# Mus musculus Gsta2 (Glutathione S-transferase A2)

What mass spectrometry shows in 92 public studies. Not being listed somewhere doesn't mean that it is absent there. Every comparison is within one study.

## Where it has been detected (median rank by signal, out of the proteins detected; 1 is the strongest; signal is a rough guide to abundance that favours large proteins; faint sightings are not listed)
saliva [#160 of 2700 (1 study)]
cornea [#110 of 1100 (1 study)]
kidney tubules [#290 of 6100 (2 studies, 200 to 380)]
glomerulus [#270 of 4000 (3 studies, 240 to 680)]
tear fluid [#170 of 1300 (2 studies, 160 to 180)]
kidney [#400 of 4800 (20 studies, middle half 180 to 1800)]
hepatocytes [#440 of 4700 (2 studies, 240 to 640)]
testis [#640 of 7200 (5 studies, 150 to 870)]
liver [#740 of 4800 (39 studies, middle half 420 to 1300)]
late 1-cell embryo [#1300 of 5200 (2 studies, 1200 to 1400)]
urine [#670 of 1300 (2 studies, 310 to 1000)]
late 2-cell embryo [#1400 of 5200 (2 studies)]
MII oocytes [#1300 of 4200 (2 studies, 910 to 1600)]
colon [#1900 of 9400 (2 studies, 1800 to 2100)]
sperm [#1300 of 4200 (1 study)]
GT1-7 cells [#1500 of 3700 (1 study)]
ovary [#2700 of 7900 (1 study)]
colon (Mus musculus with Citrobacter rodentium) [#2100 of 4700 (1 study)]
Pfa1 embryonic fibroblasts [#1800 of 2800 (1 study)]
heart [#2600 of 5700 (2 studies, 2400 to 2900)]
thymus [#4000 of 7900 (2 studies, 4000 to 4100)]
colon epithelial cells [#4000 of 7700 (1 study)]
left ventricle [#3300 of 5100 (2 studies, 2900 to 3700)]

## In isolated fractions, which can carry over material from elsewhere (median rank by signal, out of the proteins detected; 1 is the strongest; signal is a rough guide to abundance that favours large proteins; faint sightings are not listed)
kidney, nuclear extract [#200 of 7200 (1 study)]
liver, membranes [#450 of 3500 (1 study)]
liver, post-nuclear supernatant [#500 of 3800 (1 study)]
liver, mitochondria [#820 of 2700 (1 study)]

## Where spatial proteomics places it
cytoplasm [liver]

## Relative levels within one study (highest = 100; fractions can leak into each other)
kidney 100, lung 55, liver 54, heart 50, down to spleen 29
kidney 100
4-cell embryo 100, late 2-cell embryo 96, late 1-cell embryo 91, 8-cell embryo 86, down to blastocyst 31

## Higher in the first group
mouse embryonic fibroblasts and early iPSC colonies during reprogramming with Yamanaka factors; day 3 vs day 0 of reprogramming, CYLD-deficient: 2x (n=3)
kidney of C57BL/6J mice; 4 weeks vs 1 week of age: 2.8x (n=10)
left ventricle of adult mice; high-fat diet and L-NAME vs standard chow diet: 1.9x (n=5)
left ventricle of adult mice; high-fat diet, L-NAME and chronic hypoxia vs standard chow diet: 1.5x (n=5)
liver of C57BL/6J mice; 4 weeks vs 1 week of age: 7.3x (n=10)
livers of adult female mice after 24 h fasting; hepatocyte Tsc1 knockout vs wild type: 2.2x (n=4)
livers of adult female mice after 24 h fasting; hepatocyte Tsc1 knockout with RagA GTP vs wild type: 4.1x (n=4)
cytoplasmic fraction of livers from 3-month-old C57BL/6 mice; hepatocyte-specific Atg7 knockout vs control: 10x
liver of mice; with gut microbiota vs germ-free, both fed high oleic safflower oil diet: 2.6x (n=5)

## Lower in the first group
mouse embryonic fibroblasts and early iPSC colonies during reprogramming with Yamanaka factors; CYLD-deficient vs wild-type, day 4 of reprogramming: 2.2x (n=3)
kidney of 21-month-old male C57BL/6J mice; young plasma sEV injection vs PBS injection: 1.5x (n=4)
kidney of mice with hepatocyte-specific Uox deletion and control mice; liver-specific Uox knockout vs control: 2.4x (n=6)
left ventricle of old male C57BL/6JArc mice; polypharmacy vs control, old males: 1.9x (n=7)
liver of C57BL/6N-background mice; Apc/Smad4 intestinal cancer cachexia vs wild-type littermates, females: 3.1x (n=2)
liver of C57BL/6N-background mice; Apc/Smad4 intestinal cancer cachexia vs wild-type littermates, males: 3.5x (n=2)
liver of BALB/c nude mice; SEKI melanoma xenograft cachexia vs tumour-free controls, females: 3.7x (n=2)
liver of BALB/c nude mice; SEKI melanoma xenograft cachexia vs tumour-free controls, males: 3.3x (n=2)
liver of LAP-tTA/tetO-MYC mice; MYC-driven hepatocellular carcinoma (MYC on) vs normal liver (MYC off): 6.5x (n=9)
liver of mice; HPRT1 DsiRNA lipid nanoparticles vs no lipid nanoparticles, wild type: 5.9x (n=3)
liver tissue of adult male C57BL/6N mice on a high-fat diet vs liver tissue of adult male C57BL/6N mice on a chow diet; high-fat diet vs chow diet, both vehicle-treated: 2.4x (n=3)
liver of adult mice; Traf7 knockout vs wild type at circadian time 6 h: 3.4x (n=2)
liver of adult male CD2F1 mice; C26 tumour-bearing cachexia vs PBS control, both vehicle-treated: 4.9x (n=4)
tears of adult female mice; corneal abrasion (18 h) vs basal, in Pax6+/+ mice: 1.5x (n=5)
tears of adult female mice; Pax6+/- mutant vs Pax6+/+ control, basal tears: 2x (n=5)
testis of 11-month-old male mice; human aromatase overexpression (AROM+) vs wild type: 1.6x (n=3)

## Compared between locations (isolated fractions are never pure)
Mus musculus; cTECs vs mTECs: 5.5x lower (n=3)
Mus musculus nuclear extract; kidney vs liver, ZT4: 19x higher (n=3)
Mus musculus nuclear extract; kidney vs liver, ZT7: 15x higher (n=3)
Mus musculus nuclear extract; kidney vs liver, ZT10: 12x higher (n=3)
Mus musculus; liver vs kidney: 1.7x lower (n=4)
Mus musculus; lung vs kidney: quantified only in kidney (n=3)